# Human adipocyte-fraction versus stromal-vascular-fraction extracellular vesicles from liposuction fat

Liposuction fat from women was split into a floating adipocyte fraction and a stromal vascular fraction containing preadipocytes, endothelial, immune and blood cells, and extracellular vesicles were isolated from each. The two vesicle populations, taken from the same donors, were compared by label-free proteomics.

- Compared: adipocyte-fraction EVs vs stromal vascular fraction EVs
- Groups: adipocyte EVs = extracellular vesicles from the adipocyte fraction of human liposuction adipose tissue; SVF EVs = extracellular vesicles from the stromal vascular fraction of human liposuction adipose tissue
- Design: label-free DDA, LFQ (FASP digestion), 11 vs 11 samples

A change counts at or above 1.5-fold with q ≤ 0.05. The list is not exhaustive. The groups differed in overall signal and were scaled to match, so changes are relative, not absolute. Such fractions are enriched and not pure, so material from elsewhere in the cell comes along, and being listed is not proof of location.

Of 543 proteins tested, 177 were higher and 165 lower in “adipocyte EVs” than in “SVF EVs”.

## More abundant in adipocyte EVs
gene	factor	same_direction_in	q
PLIN1	680-fold	9/9	7e-06
CAVIN1	230-fold	11/11	8e-11
MAOA	130-fold	8/8	7e-07
RDH5	90-fold	2/2	0.0005
APOH	76-fold	11/11	2e-07
ALDH3A2	62-fold	4/4	0.0002
ACSL1	54-fold	9/9	3e-08
RETSAT	52-fold	6/6	4e-06
MAOB	50-fold	8/8	1e-07
IGF2R	45-fold	9/9	6e-08
SORT1	43-fold	5/5	6e-06
CES1	34-fold	11/11	1e-07
LRP1	33-fold	11/11	5e-08
PRXL2A	33-fold	10/10	2e-08
ASPH	30-fold	10/10	4e-09
TEP1	30-fold	3/3	0.0006
MCAM	28-fold	11/11	3e-08
CACNA2D1	27-fold	10/10	4e-06
CYB5R3	25-fold	11/11	1e-08
APMAP	24-fold	11/11	1e-08
A2M	22-fold	11/11	4e-07
PDIA3	21-fold	9/9	2e-05
LNPEP	20-fold	11/11	2e-07
RPS11	19-fold	5/5	4e-05
LAMB2	18-fold	10/10	2e-06
CYB5A	18-fold	10/10	4e-08
LAMA4	17-fold	10/10	9e-06
GLG1	16-fold	2/2	0.003
PLIN4	16-fold	6/6	7e-05
PARP4	15-fold	10/10	4e-07
RPS4X/RPS4Y1	15-fold	6/6	4e-05
FASN	15-fold	5/5	7e-06
SERPINH1	14-fold	6/6	0.0006
MGLL	14-fold	8/8	0.0001
LAMC1	14-fold	11/11	2e-06
SCD	14-fold	5/5	6e-06
GANAB	13-fold	8/8	6e-05
BCAP31	13-fold	10/10	5e-08
NID2	12-fold	6/6	0.0005
SLC2A4	12-fold	6/6	9e-06
TF	11-fold	6/7	0.006
APOE	11-fold	2/2	0.002
COL6A6	10-fold	8/8	0.0004
RTN1	9.8-fold	11/11	2e-06
COL6A2	9.6-fold	11/11	4e-07
ERAP1	9.2-fold	6/6	7e-05
ERP44	9.2-fold	6/6	0.0001
PGRMC2	9.1-fold	3/3	0.0008
RPS3	8.5-fold	9/9	2e-07
HSD17B12	8.5-fold	4/4	0.002
TGFBI	8.1-fold	10/10	9e-06
RALA	8-fold	9/10	9e-05
NID1	7.8-fold	4/4	0.0005
ALDH2	7.7-fold	11/11	6e-05
HSP90B1	7.3-fold	11/11	3e-05
ERLIN2	7.3-fold	10/10	4e-06
PGRMC1	7.2-fold	5/5	0.001
HSPG2	7-fold	2/2	0.04
COL6A1	6.9-fold	11/11	7e-07
LMAN2	6.8-fold	11/11	8e-08
VDAC2	6.7-fold	11/11	2e-07
CPM	6.6-fold	10/10	6e-05
GNAI1	6.6-fold	10/10	3e-05
MGST1	6.5-fold	10/10	1e-07
C4A	6.2-fold	6/6	0.0005
UQCRC1	6.1-fold	2/2	0.007
VDAC1	5.9-fold	10/10	6e-06
EPHX1	5.8-fold	11/11	1e-06
TMED4	5.4-fold	5/5	0.0001
HADHA	5.3-fold	7/7	0.0002
ANXA1	5.3-fold	11/11	1e-06
TMT1A	5.1-fold	11/11	1e-07
MVP	5.1-fold	11/11	3e-05
LMAN1	5-fold	11/11	1e-05
GNB2	5-fold	11/11	4e-05
EGFR	4.8-fold	3/3	0.003
PPIB	4.7-fold	2/2	0.02
RPL17	4.6-fold	2/2	0.01
CNTFR	4.6-fold	2/2	0.02
COL6A3	4.6-fold	11/11	4e-06
SACM1L	4.5-fold	4/4	0.001
PCYOX1	4.5-fold	11/11	2e-06
DDOST	4.3-fold	10/10	4e-05
VTN	4.3-fold	4/4	0.003
RPL18	4.2-fold	2/2	0.02
ARL6IP5	4.1-fold	8/8	5e-06
ATP5F1A	4.1-fold	7/7	0.005
MFAP2	4-fold	9/9	0.002
RPL15	4-fold	3/3	0.008
IGHG2	3.9-fold	9/10	0.003
RPS9	3.9-fold	8/8	0.0001
RPL18A	3.8-fold	2/2	0.02
P4HB	3.8-fold	11/11	3e-05
SPTA1	3.8-fold	9/11	0.005
PON2	3.7-fold	5/5	0.0009
HSPA5	3.7-fold	11/11	5e-05
NNT	3.7-fold	3/3	0.003
ATP2A2	3.6-fold	8/8	3e-05
ANK1	3.5-fold	9/11	0.003
LAMB1	3.5-fold	10/10	0.0002
MFAP5	3.5-fold	10/11	0.0004
TM9SF2	3.4-fold	11/11	6e-06
TSPO	3.4-fold	9/9	7e-05
MYO1C	3.4-fold	11/11	8e-05
TECR	3.3-fold	9/9	4e-06
TMX3	3.3-fold	5/5	0.002
MME	3.2-fold	8/8	0.0006
ANXA2/ANXA2P2	3.2-fold	11/11	4e-05
RTN3	3.2-fold	10/11	0.0001
TMED2	3.1-fold	9/9	3e-05
CALR	3.1-fold	10/11	0.003
CYB5B	3.1-fold	6/6	0.0008
RHOA/RHOC	3.1-fold	10/11	0.0004
RPL6	3-fold	5/5	0.007
FLOT1	3-fold	8/9	0.0006
SURF4	2.9-fold	8/8	0.0006
RPN1	2.9-fold	10/10	0.0001
LSS	2.9-fold	3/3	0.01
IGKV3-11	2.8-fold	10/11	0.007
LGALS1	2.7-fold	11/11	4e-05
SLC25A3	2.7-fold	7/7	0.0002
TMED10	2.7-fold	10/10	0.001
RTN4	2.7-fold	11/11	6e-05
MYOF	2.6-fold	11/11	8e-05
APOC1	2.6-fold	7/9	0.008
GNB1	2.6-fold	4/4	0.04
MLEC	2.6-fold	8/8	0.0002
TFRC	2.6-fold	4/4	0.01
MT-CO2	2.5-fold	6/6	0.003
NUCB1	2.5-fold	4/5	0.02
MPP1	2.5-fold	4/5	0.01
MTCH2	2.4-fold	5/5	0.02
AOC3	2.4-fold	11/11	0.0002
SLC25A6	2.4-fold	4/4	0.009
PHB1	2.4-fold	3/3	0.01
ITGA2B	2.4-fold	7/8	0.009
ZMPSTE24	2.4-fold	5/5	0.008
EPB41	2.4-fold	10/11	0.02
GNAQ	2.4-fold	10/11	0.0008
CAV2	2.3-fold	11/11	0.0007
TMEM109	2.3-fold	10/10	0.0006
CANX	2.3-fold	11/11	4e-05
FBLN2	2.3-fold	2/2	0.04
MYH10	2.3-fold	4/4	0.02
ATP5F1B	2.2-fold	9/10	0.004
APOD	2.2-fold	8/10	0.004
DHRS7	2.2-fold	4/4	0.01
HACD2	2.2-fold	4/4	0.01
ANXA5	2.2-fold	11/11	0.0008
ESYT1	2.1-fold	8/10	0.006
RER1	2.1-fold	8/9	0.001
TMEM43	2.1-fold	11/11	0.0003
ERGIC1	2.1-fold	9/9	0.0001
RPLP0/RPLP0P6	2.1-fold	6/7	0.05
IGHG3	2.1-fold	10/11	0.007
MRC1	2-fold	9/10	0.004
TICAM2/TMED7	2-fold	10/10	0.0007
RPN2	1.9-fold	9/11	0.002
LGALS3BP	1.9-fold	9/11	0.01
TMEM205	1.9-fold	4/4	0.04
GNA11	1.9-fold	8/11	0.03
ANXA6	1.9-fold	11/11	0.001
BST1	1.8-fold	11/11	0.001
M6PR	1.8-fold	10/10	0.001
SYNGR2	1.8-fold	7/9	0.02
TMED5	1.7-fold	6/7	0.02
ITGB1	1.7-fold	9/11	0.01
F11R	1.7-fold	7/7	0.01
APOA1	1.7-fold	9/11	0.01
RAP1B/RAP1BL	1.7-fold	9/11	0.02
CD36	1.7-fold	10/11	0.008
SPCS2	1.6-fold	5/5	0.02
ATP6V0A1	1.6-fold	4/4	0.04
TM9SF3	1.6-fold	5/7	0.05
TGOLN2	1.6-fold	7/7	0.02
ITGB3	1.5-fold	7/9	0.04
ITGAV	1.5-fold	10/11	0.006

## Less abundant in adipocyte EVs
gene	factor	same_direction_in	q
OLFM4	28-fold	10/10	6e-05
BANF1	27-fold	9/9	2e-05
ELANE	16-fold	2/2	0.004
LTF	15-fold	7/7	0.003
MACROH2A1	12-fold	2/2	0.006
S100A9	11-fold	11/11	3e-06
HLA-DPA1	9.5-fold	7/7	2e-06
HLA-DRA	9.3-fold	11/11	4e-09
ZG16B	9.2-fold	5/5	0.01
CLTC	7.9-fold	11/11	2e-07
S100A8	7.7-fold	11/11	2e-06
KRT19	7.1-fold	3/3	0.0006
ARG1	7-fold	11/11	3e-06
DSP	6.8-fold	11/11	3e-06
PTPRC	6.8-fold	11/11	1e-06
AZGP1	6.7-fold	11/11	9e-06
S100A16	6.5-fold	8/8	0.0001
BASP1	6.4-fold	9/9	9e-06
CD63	6.1-fold	10/10	2e-06
PKM	6-fold	10/10	2e-06
JUP	6-fold	11/11	2e-06
VIM	5.6-fold	11/11	2e-06
CAPNS1	5.3-fold	2/2	0.005
H4C1	5.2-fold	11/11	1e-05
LYZ	5-fold	4/4	0.004
IFITM3/IFITM1/IFITM2	4.9-fold	11/11	2e-06
HSPB1	4.6-fold	6/6	0.0002
NCCRP1	4.6-fold	10/10	4e-06
CD276	4.4-fold	2/2	0.02
PKP1	4.3-fold	6/6	9e-05
RHAG	4.2-fold	5/5	0.003
HLA-DRB1	4.1-fold	11/11	4e-07
S100A14	4.1-fold	9/9	4e-05
PDCD6	4.1-fold	11/11	2e-05
S100A4	4-fold	10/10	8e-06
PDCD6IP	4-fold	7/7	0.0002
PRDX1	3.9-fold	11/11	5e-07
BLMH	3.9-fold	10/10	3e-05
VWF	3.9-fold	7/8	0.002
CYBB	3.9-fold	11/11	9e-06
ACTR3	3.8-fold	9/9	3e-06
GAPDH	3.8-fold	11/11	6e-06
A2ML1	3.8-fold	4/5	0.008
CTSG	3.8-fold	2/2	0.01
SLC44A1	3.7-fold	10/10	2e-06
MYL12A/MYL12B	3.7-fold	9/9	0.0003
CD82	3.7-fold	3/3	0.03
MPO	3.7-fold	10/10	0.0002
MYL6	3.7-fold	10/11	9e-05
PRDX2	3.5-fold	11/11	4e-05
GYPA	3.5-fold	6/7	0.01
S100A11	3.5-fold	11/11	4e-05
PARVA	3.4-fold	3/3	0.02
HAL	3.4-fold	8/8	0.0006
CAPN1	3.4-fold	7/7	0.0001
AHNAK	3.4-fold	11/11	8e-06
CYBA	3.4-fold	6/6	0.002
ENO1	3.3-fold	11/11	2e-05
CDH13	3.3-fold	11/11	2e-05
CAPZA2	3.3-fold	2/2	0.02
FABP5	3.2-fold	10/10	2e-06
C5AR1	3.2-fold	5/5	0.0002
CAT	3.1-fold	11/11	1e-05
SLC44A2	3.1-fold	11/11	2e-05
ST13/ST13P5/ST13P4	3-fold	3/3	0.01
TPI1	3-fold	8/8	0.0003
PGK1	2.9-fold	11/11	2e-06
CD9	2.9-fold	11/11	3e-05
GSTP1	2.9-fold	10/10	1e-05
S100A6	2.9-fold	10/10	4e-05
BST2	2.8-fold	7/7	0.003
VAMP3	2.8-fold	2/2	0.03
ITGAM	2.8-fold	10/10	3e-05
CFL1/CFL2	2.8-fold	2/2	0.03
ERMAP	2.8-fold	4/4	0.04
PRH1	2.8-fold	5/6	0.01
ABCB6	2.7-fold	4/5	0.02
YWHAE	2.7-fold	11/11	2e-06
MYADM	2.7-fold	9/10	8e-05
ANPEP	2.7-fold	11/11	1e-05
GDI2	2.7-fold	10/10	7e-06
TPM3	2.7-fold	11/11	0.0002
DPP4	2.6-fold	2/2	0.03
TMBIM1	2.6-fold	9/9	0.0001
ACTA1	2.6-fold	10/10	0.0001
SELENBP1	2.6-fold	2/2	0.04
PDGFRB	2.6-fold	11/11	9e-06
MARCKS	2.6-fold	6/6	0.0002
YWHAZ	2.6-fold	11/11	9e-06
PSMA5	2.5-fold	11/11	0.0001
XRCC5	2.5-fold	11/11	0.0003
CYBRD1	2.5-fold	3/3	0.02
CD34	2.4-fold	11/11	4e-05
PFKL	2.4-fold	2/2	0.03
ITGB2	2.4-fold	10/11	0.0007
GPI	2.4-fold	3/3	0.03
ACTB	2.4-fold	11/11	0.0005
RNH1	2.4-fold	4/4	0.01
IPO7	2.4-fold	3/3	0.05
HSP90AA1	2.4-fold	9/10	0.001
SDCBP	2.4-fold	10/11	0.0005
YWHAB	2.4-fold	7/7	0.0001
BTNL9	2.4-fold	5/5	0.003
RAB35	2.4-fold	10/10	4e-05
ACE	2.3-fold	5/5	0.005
FCGR2B/FCGR2C	2.3-fold	5/5	0.001
MYO1D	2.3-fold	4/4	0.003
CD44	2.3-fold	11/11	0.0004
GGCT	2.3-fold	4/5	0.03
PPIA	2.3-fold	10/11	6e-05
TSPAN14	2.3-fold	6/6	0.0003
IQGAP1	2.2-fold	11/11	0.0003
ITGA5	2.2-fold	10/10	3e-05
TUBA1B/TUBA1C/TUBA4A	2.2-fold	11/11	0.0001
CTSD	2.2-fold	11/11	0.0002
APCS	2.2-fold	9/10	0.002
ALDOA	2.2-fold	11/11	0.0003
CD59	2.2-fold	10/11	0.005
ADIPOQ	2.1-fold	6/6	0.006
MDH2	2.1-fold	7/8	0.003
PLSCR4	2.1-fold	9/9	4e-05
EEF1A1P5/EEF1A1/EEF1A2	2.1-fold	11/11	4e-05
HSPA1B/HSPA1A	2.1-fold	11/11	3e-05
ATP1A1	2.1-fold	10/11	0.0004
PECAM1	2-fold	6/6	0.005
VCP	2-fold	6/6	0.002
RPS27A/UBC	2-fold	11/11	0.0002
LAMP2	1.9-fold	9/10	0.001
YWHAQ	1.9-fold	8/9	0.008
VAT1	1.9-fold	10/11	0.001
PSMA6	1.9-fold	9/10	0.002
SLC14A1	1.9-fold	6/6	0.008
PGD	1.9-fold	7/7	0.002
STEAP4	1.9-fold	5/6	0.03
FCGRT	1.9-fold	7/7	0.003
ABCA8	1.8-fold	9/11	0.002
SLC29A1	1.8-fold	9/9	0.003
DYNC1H1	1.8-fold	3/3	0.04
XRCC6	1.8-fold	9/10	0.002
PSMB2	1.8-fold	8/9	0.003
B2M	1.8-fold	9/9	0.001
PSMA2	1.7-fold	8/9	0.02
TSPAN6	1.7-fold	4/4	0.03
LDHA	1.7-fold	11/11	0.001
EHD1/EHD3	1.7-fold	4/4	0.04
DPYSL2	1.7-fold	10/11	0.003
TKT	1.7-fold	10/10	0.01
ALOX5AP	1.7-fold	8/9	0.003
PSMA7	1.7-fold	9/9	0.003
ANXA4	1.7-fold	11/11	0.003
ATL3	1.7-fold	9/11	0.005
PTGIS	1.7-fold	7/7	0.007
EPB41L3	1.7-fold	7/7	0.008
STX8	1.6-fold	4/4	0.04
ACTN4	1.6-fold	7/9	0.03
HSPA8	1.6-fold	11/11	0.0003
CAPZB	1.6-fold	6/6	0.008
ANXA7	1.6-fold	8/11	0.02
YWHAG	1.6-fold	5/5	0.03
PSMA3	1.5-fold	10/10	0.0009
ARF1/ARF3/ARF5	1.5-fold	8/9	0.01
PSMB5	1.5-fold	7/8	0.01
PSMB1	1.5-fold	7/7	0.04
ENDOD1	1.5-fold	6/6	0.02
FOLR2	1.5-fold	10/11	0.008

Vesicles from the adipocyte fraction carry more perilipin-1, Cavin1, ACSL1, APMAP and monoamine oxidases A and B, proteins of lipid droplets, caveolae and adipocyte metabolism. Those from the stromal vascular fraction are richer in neutrophil proteins (elastase, lactotransferrin, OLFM4, S100A8/A9, lysozyme) and leukocyte markers (CD45, HLA class II), reflecting immune cells in that fraction. The largest fold changes arise from proteins barely detected in one fraction and should be read as presence versus near-absence, and desmoplakin and plakoglobin in the stromal side may partly come from skin during liposuction.